## Drosophila melanogaster Psn Presenilin homolog [O02194]

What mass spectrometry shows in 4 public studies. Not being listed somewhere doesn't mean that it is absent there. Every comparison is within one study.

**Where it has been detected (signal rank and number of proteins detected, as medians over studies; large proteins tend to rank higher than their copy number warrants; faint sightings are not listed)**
  S2R+ cells [no. 2900 of 4200 (1 study)]
  testis [no. 3900 of 5700 (1 study)]
  prepupa [no. 4500 of 6900 (1 study)]

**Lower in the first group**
  P. entomophila infection (16 h) vs uninfected, in dissected guts of adult female Drosophila melanogaster: 3.4-fold (n=5)